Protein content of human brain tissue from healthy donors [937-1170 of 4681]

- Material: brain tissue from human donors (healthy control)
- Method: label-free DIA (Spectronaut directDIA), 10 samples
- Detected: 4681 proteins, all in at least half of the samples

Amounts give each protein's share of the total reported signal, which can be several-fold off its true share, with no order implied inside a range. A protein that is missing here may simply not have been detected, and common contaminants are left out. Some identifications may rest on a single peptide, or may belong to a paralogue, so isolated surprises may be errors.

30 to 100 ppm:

| gene | accession | description |
| --- | --- | --- |
| ABHD16A | O95870 | Phosphatidylserine lipase ABHD16A |
| ACAD8 | Q9UKU7 | Isobutyryl-CoA dehydrogenase, mitochondrial |
| ACADS | P16219 | Short-chain specific acyl-CoA dehydrogenase, mitochondrial |
| ACSBG1 | Q96GR2 | Long-chain-fatty-acid--CoA ligase ACSBG1 |
| ACTR2 | P61160 | Actin-related protein 2 |
| ADAP1 | O75689 | Arf-GAP with dual PH domain-containing protein 1 |
| ADAP2 | Q9NPF8 | Arf-GAP with dual PH domain-containing protein 2 |
| ADISSP | Q9GZN8 | Adipose-secreted signaling protein |
| AGAP3 | Q96P47 | Arf-GAP with GTPase, ANK repeat and PH domain-containing protein 3 |
| AHCYL1 | O43865 | S-adenosylhomocysteine hydrolase-like protein 1 |
| AKAP12 | Q02952 | A-kinase anchor protein 12 |
| ALG13 | Q9NP73 | UDP-N-acetylglucosamine transferase subunit ALG13 |
| ALMS1 | Q8TCU4 | Centrosome-associated protein ALMS1 |
| AMER2 | Q8N7J2 | APC membrane recruitment protein 2 |
| ANGPTL6 | Q8NI99 | Angiopoietin-related protein 6 |
| AP3B2 | Q13367 | AP-3 complex subunit beta-2 |
| ARF4 | P18085 | ADP-ribosylation factor 4 |
| ARFIP2 | P53365 | Arfaptin-2 |
| ARHGEF6 | Q15052 | Rho guanine nucleotide exchange factor 6 |
| ATAD1 | Q8NBU5 | Outer mitochondrial transmembrane helix translocase |
| BCKDHA | P12694 | 2-oxoisovalerate dehydrogenase subunit alpha, mitochondrial |
| BCL2L13 | Q9BXK5 | Bcl-2-like protein 13 |
| BCS1L | Q9Y276 | Mitochondrial chaperone BCS1 |
| C6orf136 | Q5SQH8 | Uncharacterized protein C6orf136 |
| CAB39 | Q9Y376 | Calcium-binding protein 39 |
| CACNG3 | O60359 | Voltage-dependent calcium channel gamma-3 subunit |
| CAP2 | P40123 | Adenylyl cyclase-associated protein 2 |
| CARMIL2 | Q6F5E8 | Capping protein, Arp2/3 and myosin-I linker protein 2 |
| CAVIN1 | Q6NZI2 | Caveolae-associated protein 1 |
| CCS | O14618 | Copper chaperone for superoxide dismutase |
| CD200 | P41217 | OX-2 membrane glycoprotein |
| CDK5RAP2 | Q96SN8 | CDK5 regulatory subunit-associated protein 2 |
| CERS6 | Q6ZMG9 | Ceramide synthase 6 |
| CHCHD6 | Q9BRQ6 | MICOS complex subunit MIC25 |
| CIRBP | Q14011 | Cold-inducible RNA-binding protein |
| CKAP5 | Q14008 | Cytoskeleton-associated protein 5 |
| CMAS | Q8NFW8 | N-acylneuraminate cytidylyltransferase |
| CNN1 | P51911 | Calponin-1 |
| CNPY2 | Q9Y2B0 | Protein canopy homolog 2 |
| COPS3 | Q9UNS2 | COP9 signalosome complex subunit 3 |
| COPS8 | Q99627 | COP9 signalosome complex subunit 8 |
| COPZ1 | P61923 | Coatomer subunit zeta-1 |
| COX6A1 | P12074 | Cytochrome c oxidase subunit 6A1, mitochondrial |
| COX7C | P15954 | Cytochrome c oxidase subunit 7C, mitochondrial |
| CRAT | P43155 | Carnitine O-acetyltransferase |
| CRKL | P46109 | Crk-like protein |
| CSNK2A3 | Q8NEV1 | Casein kinase II subunit alpha 3 |
| CTNNA3 | Q9UI47 | Catenin alpha-3 |
| CUL1 | Q13616 | Cullin-1 |
| CUL4B | Q13620 | Cullin-4B |
| DBNL | Q9UJU6 | Drebrin-like protein |
| DCTN2 | Q13561 | Dynactin subunit 2 |
| DCTN6 | O00399 | Dynactin subunit 6 |
| DHRS11 | Q6UWP2 | Dehydrogenase/reductase SDR family member 11 |
| DHRS7 | Q9Y394 | Dehydrogenase/reductase SDR family member 7 |
| DIABLO | Q9NR28 | Diablo IAP-binding mitochondrial protein |
| DICER1 | Q9UPY3 | Endoribonuclease Dicer |
| DLG1 | Q12959 | Disks large homolog 1 |
| DNAJB4 | Q9UDY4 | DnaJ homolog subfamily B member 4 |
| DNAJB6 | O75190 | DnaJ homolog subfamily B member 6 |
| DNAJC11 | Q9NVH1 | DnaJ homolog subfamily C member 11 |
| DNAJC19 | Q96DA6 | Mitochondrial import inner membrane translocase subunit TIM14 |
| ELAVL1 | Q15717 | ELAV-like protein 1 |
| ENSA | O43768 | Alpha-endosulfine |
| ETFDH | Q16134 | Electron transfer flavoprotein-ubiquinone oxidoreductase, mitochondrial |
| FAHD1 | Q6P587 | Oxaloacetate tautomerase FAHD1, mitochondrial |
| FBXL16 | Q8N461 | F-box/LRR-repeat protein 16 |
| FDFT1 | P37268 | Squalene synthase |
| FDXR | P22570 | NADPH:adrenodoxin oxidoreductase, mitochondrial |
| FGF12 | P61328 | Fibroblast growth factor 12 |
| FHL2 | Q14192 | Four and a half LIM domains protein 2 |
| FN3KRP | Q9HA64 | Ketosamine-3-kinase |
| FUNDC2 | Q9BWH2 | FUN14 domain-containing protein 2 |
| GABRG2 | P18507 | Gamma-aminobutyric acid receptor subunit gamma-2 |
| GARS1 | P41250 | Glycine--tRNA ligase |
| GFM1 | Q96RP9 | Elongation factor G, mitochondrial |
| GGT7 | Q9UJ14 | Glutathione hydrolase 7 |
| GMPPB | Q9Y5P6 | Mannose-1-phosphate guanylyltransferase catalytic subunit beta |
| GMPR2 | Q9P2T1 | GMP reductase 2 |
| GNAI3 | P08754 | Guanine nucleotide-binding protein G(i) subunit alpha-3 |
| GNPDA2 | Q8TDQ7 | Glucosamine-6-phosphate deaminase 2 |
| GRM2 | Q14416 | Metabotropic glutamate receptor 2 |
| GSR | P00390 | Glutathione reductase, mitochondrial |
| GUK1 | Q16774 | Guanylate kinase |
| HIBCH | Q6NVY1 | 3-hydroxyisobutyryl-CoA hydrolase, mitochondrial |
| HK2 | P52789 | Hexokinase-2 |
| HSDL1 | Q3SXM5 | Inactive hydroxysteroid dehydrogenase-like protein 1 |
| IARS2 | Q9NSE4 | Isoleucine--tRNA ligase, mitochondrial |
| IPO5 | O00410 | Importin-5 |
| IRGC | Q6NXR0 | Interferon-inducible GTPase 5 |
| IRGQ | Q8WZA9 | Immunity-related GTPase family Q protein |
| ISCA1 | Q9BUE6 | Iron-sulfur cluster assembly 1 homolog, mitochondrial |
| ISOC2 | Q96AB3 | Isochorismatase domain-containing protein 2 |
| ITGAV | P06756 | Integrin alpha-V |
| ITPA | Q9BY32 | Inosine triphosphate pyrophosphatase |
| ITPK1 | Q13572 | Inositol-tetrakisphosphate 1-kinase |
| ITPR1 | Q14643 | Inositol 1,4,5-trisphosphate-gated calcium channel ITPR1 |
| IVD | P26440 | Isovaleryl-CoA dehydrogenase, mitochondrial |
| KCTD8 | Q6ZWB6 | BTB/POZ domain-containing protein KCTD8 |
| LGALSL | Q3ZCW2 | Galectin-related protein |
| LIN7C | Q9NUP9 | Protein lin-7 homolog C |
| LLGL1 | Q15334 | Lethal(2) giant larvae protein homolog 1 |
| LNPK | Q9C0E8 | Endoplasmic reticulum junction formation protein lunapark |
| LONP1 | P36776 | Lon protease homolog, mitochondrial |
| LRRC75A | Q8NAA5 | Leucine-rich repeat-containing protein 75A |
| LTA4H | P09960 | Leukotriene A-4 hydrolase |
| LYNX1 | P0DP58 | Ly-6/neurotoxin-like protein 1 |
| LYPLA1 | O75608 | Acyl-protein thioesterase 1 |
| MAP3K5 | Q99683 | Mitogen-activated protein kinase kinase kinase 5 |
| MAP6D1 | Q9H9H5 | MAP6 domain-containing protein 1 |
| MCCC2 | Q9HCC0 | Methylcrotonoyl-CoA carboxylase beta chain, mitochondrial |
| MGST1 | P10620 | Microsomal glutathione S-transferase 1 |
| MLF2 | Q15773 | Myeloid leukemia factor 2 |
| MOB2 | Q70IA6 | MOB kinase activator 2 |
| MOBP | Q13875 | Myelin-associated oligodendrocyte basic protein |
| MPI | P34949 | Mannose-6-phosphate isomerase |
| MRPS33 | Q9Y291 | Small ribosomal subunit protein mS33 |
| MT-ND6 | P03923 | NADH-ubiquinone oxidoreductase chain 6 |
| MTA3 | Q9BTC8 | Metastasis-associated protein MTA3 |
| MTX2 | O75431 | Metaxin-2 |
| MYADM | Q96S97 | Myeloid-associated differentiation marker |
| MYG1 | Q9HB07 | MYG1 exonuclease |
| MYO5A | Q9Y4I1 | Unconventional myosin-Va |
| NACA | E9PAV3 | Nascent polypeptide-associated complex subunit alpha, muscle-specific form |
| NAGK | Q9UJ70 | N-acetyl-D-glucosamine kinase |
| NANS | Q9NR45 | N-acetylneuraminate-9-phosphate synthase |
| NBR1 | Q14596 | Next to BRCA1 gene 1 protein |
| NCS1 | P62166 | Neuronal calcium sensor 1 |
| NDRG1 | Q92597 | Protein NDRG1 |
| NDUFAF4 | Q9P032 | NADH dehydrogenase [ubiquinone] 1 alpha subcomplex assembly factor 4 |
| NDUFB8 | O95169 | NADH dehydrogenase [ubiquinone] 1 beta subcomplex subunit 8, mitochondrial |
| NDUFB9 | Q9Y6M9 | NADH dehydrogenase [ubiquinone] 1 beta subcomplex subunit 9 |
| NECAB1 | Q8N987 | N-terminal EF-hand calcium-binding protein 1 |
| NECAB2 | Q7Z6G3 | N-terminal EF-hand calcium-binding protein 2 |
| NEDD8 | Q15843 | Ubiquitin-like protein NEDD8 |
| NHERF1 | O14745 | Na(+)/H(+) exchange regulatory cofactor NHE-RF1 |
| NMT1 | P30419 | Glycylpeptide N-tetradecanoyltransferase 1 |
| NOSTRIN | Q8IVI9 | Nostrin |
| NPLOC4 | Q8TAT6 | Nuclear protein localization protein 4 homolog |
| NQO2 | P16083 | Ribosyldihydronicotinamide dehydrogenase [quinone] |
| NSFL1C | Q9UNZ2 | NSFL1 cofactor p47 |
| NT5C | Q8TCD5 | 5'(3')-deoxyribonucleotidase, cytosolic type |
| NUDC | Q9Y266 | Nuclear migration protein nudC |
| NUDT14 | O95848 | Uridine diphosphate glucose pyrophosphatase NUDT14 |
| NUDT16L1 | Q9BRJ7 | Tudor-interacting repair regulator protein |
| NUDT2 | P50583 | Bis(5'-nucleosyl)-tetraphosphatase [asymmetrical] |
| NUDT4 | Q9NZJ9 | Diphosphoinositol polyphosphate phosphohydrolase 2 |
| NUMBL | Q9Y6R0 | Numb-like protein |
| PABPN1 | Q86U42 | Polyadenylate-binding protein 2 |
| PACSIN2 | Q9UNF0 | Protein kinase C and casein kinase substrate in neurons protein 2 |
| PAK3 | O75914 | Serine/threonine-protein kinase PAK 3 |
| PALM | O75781 | Paralemmin-1 |
| PDE12 | Q6L8Q7 | 2',5'-phosphodiesterase 12 |
| PEX11B | O96011 | Peroxisomal membrane protein 11B |
| PEX14 | O75381 | Peroxisomal membrane protein PEX14 |
| PFKL | P17858 | ATP-dependent 6-phosphofructokinase, liver type |
| PHETA2 | Q6ICB4 | Sesquipedalian-2 |
| PITPNC1 | Q9UKF7 | Cytoplasmic phosphatidylinositol transfer protein 1 |
| PLCG1 | P19174 | 1-phosphatidylinositol 4,5-bisphosphate phosphodiesterase gamma-1 |
| POR | P16435 | NADPH--cytochrome P450 reductase |
| POTEKP | Q9BYX7 | Putative beta-actin-like protein 3 |
| PPIL1 | Q9Y3C6 | Peptidyl-prolyl cis-trans isomerase-like 1 |
| PPP2CA | P67775 | Serine/threonine-protein phosphatase 2A catalytic subunit alpha isoform |
| PPP2R5E | Q16537 | Serine/threonine-protein phosphatase 2A 56 kDa regulatory subunit epsilon isoform |
| PRKAR2A | P13861 | cAMP-dependent protein kinase type II-alpha regulatory subunit |
| PRKRA | O75569 | Interferon-inducible double-stranded RNA-dependent protein kinase activator A |
| PSMB5 | P28074 | Proteasome subunit beta type-5 |
| PTP4A2 | Q12974 | Protein tyrosine phosphatase type IVA 2 |
| RAB18 | Q9NP72 | Ras-related protein Rab-18 |
| RAB22A | Q9UL26 | Ras-related protein Rab-22A |
| RAB2B | Q8WUD1 | Ras-related protein Rab-2B |
| RAB9A | P51151 | Ras-related protein Rab-9A |
| RABGGTA | Q92696 | Geranylgeranyl transferase type-2 subunit alpha |
| RABL6 | Q3YEC7 | Rab-like protein 6 |
| RAD23B | P54727 | UV excision repair protein RAD23 homolog B |
| RANBP2 | P49792 | E3 SUMO-protein ligase RanBP2 |
| RAP1A | P62834 | Ras-related protein Rap-1A |
| RAP1GDS1 | P52306 | Rap1 GTPase-GDP dissociation stimulator 1 |
| RARS1 | P54136 | Arginine--tRNA ligase, cytoplasmic |
| RETREG3 | Q86VR2 | Reticulophagy regulator 3 |
| RFX5 | P48382 | DNA-binding protein RFX5 |
| RGS7BP | Q6MZT1 | Regulator of G-protein signaling 7-binding protein |
| RHEB | Q15382 | GTP-binding protein Rheb |
| RHOC | P08134 | Rho-related GTP-binding protein RhoC |
| RPL22 | P35268 | Large ribosomal subunit protein eL22 |
| RPS15A | P62244 | Small ribosomal subunit protein uS8 |
| RPS24 | P62847 | Small ribosomal subunit protein eS24 |
| RPS27 | P42677 | Small ribosomal subunit protein eS27 |
| RPS5 | P46782 | Small ribosomal subunit protein uS7 |
| RTKN2 | Q8IZC4 | Rhotekin-2 |
| RUSF1 | Q96GQ5 | RUS family member 1 |
| SACM1L | Q9NTJ5 | Phosphatidylinositol-3-phosphatase SAC1 |
| SAFB2 | Q14151 | Scaffold attachment factor B2 |
| SCN3A | Q9NY46 | Sodium channel protein type 3 subunit alpha |
| SCP2 | P22307 | Sterol carrier protein 2 |
| SELENOW | P63302 | Selenoprotein W |
| SLC12A4 | Q9UP95 | Solute carrier family 12 member 4 |
| SLC13A5 | Q86YT5 | Na(+)/citrate cotransporter |
| SLC25A23 | Q9BV35 | Mitochondrial adenyl nucleotide antiporter SLC25A23 |
| SLC2A13 | Q96QE2 | Proton myo-inositol cotransporter |
| SLC30A9 | Q6PML9 | Proton-coupled zinc antiporter SLC30A9, mitochondrial |
| SLC6A7 | Q99884 | Sodium-dependent proline transporter |
| SLC6A8 | P48029 | Sodium- and chloride-dependent creatine transporter 1 |
| SLIRP | Q9GZT3 | SRA stem-loop-interacting RNA-binding protein, mitochondrial |
| SORBS2 | O94875 | Sorbin and SH3 domain-containing protein 2 |
| SPATA20 | Q8TB22 | Spermatogenesis-associated protein 20 |
| SRP9 | P49458 | Signal recognition particle 9 kDa protein |
| SRSF7 | Q16629 | Serine/arginine-rich splicing factor 7 |
| SSR1 | P43307 | Translocon-associated protein subunit alpha |
| STMN3 | Q9NZ72 | Stathmin-3 |
| STOML2 | Q9UJZ1 | Stomatin-like protein 2, mitochondrial |
| STRAP | Q9Y3F4 | Serine-threonine kinase receptor-associated protein |
| SUCLG2 | Q96I99 | Succinate--CoA ligase [GDP-forming] subunit beta, mitochondrial |
| SYT2 | Q8N9I0 | Synaptotagmin-2 |
| TMEM167A | Q8TBQ9 | Protein kish-A |
| TMPO | P42167 | Lamina-associated polypeptide 2, isoforms beta/gamma |
| TOMM22 | Q9NS69 | Mitochondrial import receptor subunit TOM22 homolog |
| TOPBP1 | Q92547 | DNA topoisomerase 2-binding protein 1 |
| TPRG1L | Q5T0D9 | Tumor protein p63-regulated gene 1-like protein |
| TTC12 | Q9H892 | Tetratricopeptide repeat protein 12 |
| TTC13 | Q8NBP0 | Tetratricopeptide repeat protein 13 |
| U2AF2 | P26368 | Splicing factor U2AF 65 kDa subunit |
| UFC1 | Q9Y3C8 | Ubiquitin-fold modifier-conjugating enzyme 1 |
| VAPB | O95292 | Vesicle-associated membrane protein-associated protein B/C |
| VARS1 | P26640 | Valine--tRNA ligase |
| VBP1 | P61758 | Prefoldin subunit 3 |
| VKORC1L1 | Q8N0U8 | Vitamin K epoxide reductase complex subunit 1-like protein 1 |
| VPS29 | Q9UBQ0 | Vacuolar protein sorting-associated protein 29 |
| VPS45 | Q9NRW7 | Vacuolar protein sorting-associated protein 45 |
| WDR73 | Q6P4I2 | Integrator complex assembly factor WDR73 |
| XPNPEP1 | Q9NQW7 | Xaa-Pro aminopeptidase 1 |
| XRCC6 | P12956 | X-ray repair cross-complementing protein 6 |
| YLPM1 | P49750 | YLP motif-containing protein 1 |
| ZFYVE21 | Q9BQ24 | Zinc finger FYVE domain-containing protein 21 |